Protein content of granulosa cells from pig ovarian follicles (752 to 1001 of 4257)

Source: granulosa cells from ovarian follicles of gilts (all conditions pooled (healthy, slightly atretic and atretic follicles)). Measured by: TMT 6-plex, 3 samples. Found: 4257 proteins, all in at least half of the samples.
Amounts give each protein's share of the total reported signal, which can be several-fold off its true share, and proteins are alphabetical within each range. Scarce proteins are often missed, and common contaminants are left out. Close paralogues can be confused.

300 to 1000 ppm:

| Gene | Protein |
| --- | --- |
| A2M | Uncharacterized protein |
| ACSS1 | Acetyl-coenzyme A synthetase |
| AGRN | Uncharacterized protein |
| AIMP1 | Uncharacterized protein |
| ANXA7 | Annexin |
| APOA4 | Apolipoprotein A-IV |
| ARHGAP35 | Uncharacterized protein |
| ASPH | Aspartyl/asparaginyl beta-hydroxylase |
| ATIC | Uncharacterized protein |
| BLVRA | Biliverdin reductase A |
| CDC42 | Cell division control protein 42 homolog |
| CDK11B | Uncharacterized protein |
| CNDP2 | Uncharacterized protein |
| CPSF7 | Uncharacterized protein |
| CSTF1 | Cleavage stimulation factor, 3 pre-RNA, subunit 1, 50kDa |
| CTSB | Cathepsin B |
| DCTN2 | Dynactin subunit 2 |
| DEK | Uncharacterized protein |
| DNAJB11 | Uncharacterized protein |
| DNAJC10 | Uncharacterized protein |
| DNAJC11 | Uncharacterized protein |
| E4F1 | E4F transcription factor 1 |
| EIF3H | Eukaryotic translation initiation factor 3 subunit H |
| EIF4A2 | Eukaryotic translation initiation factor 4A isoform 2 |
| EMC1 | Uncharacterized protein |
| ERP44 | Uncharacterized protein |
| F1RMJ4 | Uncharacterized protein |
| F1RP50 | Uncharacterized protein |
| F1RZA4 | E3 ubiquitin-protein ligase RNF213 |
| F1S0N2 | Uncharacterized protein |
| F1S0V2 | Uncharacterized protein |
| F1S9K1 | Uncharacterized protein |
| F1SG77 | Uncharacterized protein |
| FAM3C | Uncharacterized protein |
| FARSA | Uncharacterized protein |
| FARSB | Phenylalanine--tRNA ligase beta subunit |
| FEN1 | Flap endonuclease 1 |
| FRG1 | Uncharacterized protein |
| G3BP1 | Uncharacterized protein |
| GDI2 | Rab GDP dissociation inhibitor beta |
| GPC4 | Uncharacterized protein |
| GPT2 | Uncharacterized protein |
| GRB2 | Growth factor receptor bound protein 2 |
| GRN | Uncharacterized protein |
| HDGF | Uncharacterized protein |
| HMGB3 | Uncharacterized protein |
| HMGCL | Uncharacterized protein |
| HNRNPLL | Uncharacterized protein |
| HSPE1 | Uncharacterized protein |
| I3LCI4 | Zinc finger RNA-binding protein |
| I3LCP3 | Uncharacterized protein |
| ILK | Uncharacterized protein |
| KDM1A | Uncharacterized protein |
| KIF2A | Kinesin-like protein |
| LOC100512659 | Uncharacterized protein |
| LOC100525337 | Uncharacterized protein |
| LOC100625317 | Ubiquitin carboxyl-terminal hydrolase |
| MAOB | Amine oxidase [flavin-containing] B |
| MCCC1 | Uncharacterized protein |
| MICAL1 | Uncharacterized protein |
| MSI1 | Uncharacterized protein |
| MTDH | Uncharacterized protein |
| NAGK | Uncharacterized protein |
| NAPA | Uncharacterized protein |
| NAT10 | RNA cytidine acetyltransferase |
| NDUFA10 | NADH dehydrogenase [ubiquinone] 1 alpha subcomplex subunit 10, mitochondrial |
| NDUFA8 | NADH dehydrogenase [ubiquinone] 1 alpha subcomplex subunit 8 |
| NIPSNAP3A | Uncharacterized protein |
| NUCKS1 | Uncharacterized protein |
| NUP107 | Uncharacterized protein |
| NUP133 | Uncharacterized protein |
| NUP153 | Uncharacterized protein |
| OPA1 | Uncharacterized protein |
| PAICS | Uncharacterized protein |
| PALLD | Palladin |
| PC | Uncharacterized protein |
| PCBP2 | Uncharacterized protein |
| PCNA | Proliferating cell nuclear antigen |
| PDHX | Dihydrolipoamide acetyltransferase component of pyruvate dehydrogenase complex |
| PFDN2 | Uncharacterized protein |
| PITRM1 | Uncharacterized protein |
| PLIN2 | Perilipin-2 |
| PML | Promyelocytic leukemia |
| POFUT2 | Uncharacterized protein |
| PPIL1 | Peptidyl-prolyl cis-trans isomerase |
| PRKAR1A | cAMP-dependent protein kinase type I-alpha regulatory subunit |
| PRPF3 | Uncharacterized protein |
| PRRC2C | Uncharacterized protein |
| PSMD11 | Uncharacterized protein |
| PSMD12 | Uncharacterized protein |
| RAB1B | Ras-related protein Rab-1B |
| RALGPS2 | Uncharacterized protein |
| RALY | Uncharacterized protein |
| RBBP6 | Uncharacterized protein |
| RBM14 | Uncharacterized protein |
| RNF40 | Uncharacterized protein |
| RPL13 | 60S ribosomal protein L13 |
| RPL15 | Large ribosomal subunit protein eL15 |
| RPL31 | Large ribosomal subunit protein eL31 |
| RPL4 | 60S ribosomal protein L4 |
| RPL8 | Uncharacterized protein |
| RPLP1 | 60S acidic ribosomal protein P1 |
| RPRD1B | Uncharacterized protein |
| RSF1 | Uncharacterized protein |
| RTF1 | Uncharacterized protein |
| RXRB | Uncharacterized protein |
| SACM1L | Uncharacterized protein |
| SAP18 | Uncharacterized protein |
| SEPT2 | Septin |
| SERPINC1 | Uncharacterized protein |
| SIN3A | Uncharacterized protein |
| SLC25A13 | Uncharacterized protein |
| SNRPD2 | Small nuclear ribonucleoprotein Sm D2 |
| SPCS2 | Uncharacterized protein |
| SRP68 | Signal recognition particle subunit SRP68 |
| SRSF9 | Uncharacterized protein |
| STAT3 | Signal transducer and activator of transcription 3 |
| STBD1 | Uncharacterized protein |
| STRBP | Uncharacterized protein |
| STT3B | Uncharacterized protein |
| SUPT5H | Transcription elongation factor SPT5 |
| SUPT6H | Uncharacterized protein |
| TARS | threonine--tRNA ligase |
| TBCD | Uncharacterized protein |
| TCEA1 | Uncharacterized protein |
| TIAL1 | Uncharacterized protein |
| TIMM44 | Mitochondrial import inner membrane translocase subunit TIM44 |
| TMX1 | Uncharacterized protein |
| TOMM40 | Uncharacterized protein |
| TRA2A |  |
| USP9X | Uncharacterized protein |
| VPS35 | Vacuolar protein sorting-associated protein 35 |
| XRCC1 | Uncharacterized protein |
| ZW10 | Uncharacterized protein |

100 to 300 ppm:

| Symbol | Protein name |
| --- | --- |
| AAK1 | AP2-associated protein kinase 1 |
| AARS2 | Alanine--tRNA ligase, cytoplasmic |
| ABCF1 | ATP-binding cassette sub-family F member 1 |
| ACSL4 | Acyl-CoA synthetase long-chain family member 4 variant 1 |
| ARGLU1 | Uncharacterized protein |
| ARPC1A | Uncharacterized protein |
| ASNS | Asparagine synthetase |
| ATL3 | Uncharacterized protein |
| ATP2C1 | Calcium-transporting ATPase |
| ATP5H | ATP synthase peripheral stalk subunit d, mitochondrial |
| ATP5PF | ATP synthase peripheral stalk subunit F6, mitochondrial |
| ATXN2L | Uncharacterized protein |
| B3GLCT | Uncharacterized protein |
| BCAT2 | Branched-chain-amino-acid aminotransferase |
| C13H21orf33 | Glutamine amidotransferase class 1 domain containing 3 |
| CAD | Uncharacterized protein |
| CASK | Uncharacterized protein |
| CCDC47 | Uncharacterized protein |
| CHCHD2 | Uncharacterized protein |
| CHORDC1 | Cysteine and histidine-rich domain-containing protein 1 |
| CIRBP | Uncharacterized protein |
| CORO1B | Coronin |
| CPD | Uncharacterized protein |
| CPNE3 | Uncharacterized protein |
| CPT2 | Uncharacterized protein |
| CWC22 | Uncharacterized protein |
| DAZAP1 | Uncharacterized protein |
| DNAJA2 | Uncharacterized protein |
| DNAJC7 | Uncharacterized protein |
| DRAP1 | Uncharacterized protein |
| DYNC1LI1 | Uncharacterized protein |
| EEF1B | Elongation factor 1-beta |
| EEF1D | Uncharacterized protein |
| EIF3G | Eukaryotic translation initiation factor 3 subunit G |
| ERC1 | Uncharacterized protein |
| F1S842 | Protein RRP5 homolog |
| F1SLI3 | Microtubule-associated protein |
| FCGRT | Uncharacterized protein |
| GBA1 | Lysosomal acid glucosylceramidase |
| GPD1L | Glycerol-3-phosphate dehydrogenase |
| GUK1 | Guanylate kinase |
| HMOX2 | Uncharacterized protein |
| HP | Haptoglobin |
| I3LJS6 | Uncharacterized protein |
| I3LN18 | Uncharacterized protein |
| I3LPE7 | Uncharacterized protein |
| I3LRG9 | Uncharacterized protein |
| I3LT20 | Uncharacterized protein |
| IDH3B | Isocitrate dehydrogenase |
| IGBP1 | Uncharacterized protein |
| IK | Uncharacterized protein |
| ILKAP | Uncharacterized protein |
| IST1 | IST1 homolog |
| K7GSF7 | Transcriptional regulator ATRX |
| KIF13B | Uncharacterized protein |
| KLC4 | Uncharacterized protein |
| LAP3 | Cytosol aminopeptidase |
| LDHA | L-lactate dehydrogenase A chain |
| LEMD2 | Uncharacterized protein |
| LOC100511451 | Uncharacterized protein |
| LOC100514194 | RNA polymerase II-associated factor 1 homolog |
| LOC100519426 | Chromobox 5 |
| MAP2K2 | Uncharacterized protein |
| MAPK14 | Mitogen-activated protein kinase |
| MATA2 | S-adenosylmethionine synthase |
| MRC2 | Uncharacterized protein |
| MTFR1L | Uncharacterized protein |
| MXRA8 | Uncharacterized protein |
| NAGLU | Uncharacterized protein |
| NCAPH | Condensin complex subunit 2 |
| NCOA5 | Uncharacterized protein |
| NDUFS3 | Uncharacterized protein |
| NIT2 | Uncharacterized protein |
| NOP58 | Uncharacterized protein |
| NR5A1 | Steroidogenic factor 1 |
| NUP43 | Uncharacterized protein |
| P3H1 | Uncharacterized protein |
| PDHA1 | Pyruvate dehydrogenase E1 component subunit alpha, somatic form, mitochondrial |
| PDIA5 | Uncharacterized protein |
| PGRMC1 | Membrane-associated progesterone receptor component 1 |
| PKN2 | Uncharacterized protein |
| PLAA | Uncharacterized protein |
| PPIE | Peptidyl-prolyl cis-trans isomerase E |
| PPM1G | Uncharacterized protein |
| PPP1R7 | Uncharacterized protein |
| PRMT5 | Protein arginine N-methyltransferase 5 |
| PTBP1 | Polypyrimidine tract-binding protein 1 |
| QDPR | Dihydropteridine reductase |
| RAP1GDS1 | Uncharacterized protein |
| RPL14 | Large ribosomal subunit protein eL14 |
| RPL17 | Uncharacterized protein |
| RPS20 | Small ribosomal subunit protein uS10 |
| RUFY1 | Uncharacterized protein |
| SCAMP1 | Secretory carrier-associated membrane protein 1 |
| SCFD1 | Uncharacterized protein |
| SCRN2 | Uncharacterized protein |
| SF3A3 | Uncharacterized protein |
| SLC25A24 | Uncharacterized protein |
| SMARCD1 | Uncharacterized protein |
| SNAP29 | Uncharacterized protein |
| SNU13 | Uncharacterized protein |
| SSR4 | Uncharacterized protein |
| STK3 | Uncharacterized protein |
| TALDO1 | Transaldolase |
| TBC1D4 | Uncharacterized protein |
| TCEB2 | Elongin-B |
| TFAM | Transcription factor A, mitochondrial |
| TIMM50 | Uncharacterized protein |
| TM9SF4 | Transmembrane 9 superfamily member |
| TRIP11 | Uncharacterized protein |
| UCHL5 | Ubiquitin carboxyl-terminal hydrolase isozyme L5 |
| UMPS | Uncharacterized protein |
| USP33 | Uncharacterized protein |
| USP48 | Uncharacterized protein |
| WIZ | Uncharacterized protein |
| ZRANB2 | Zinc finger Ran-binding domain-containing protein 2 |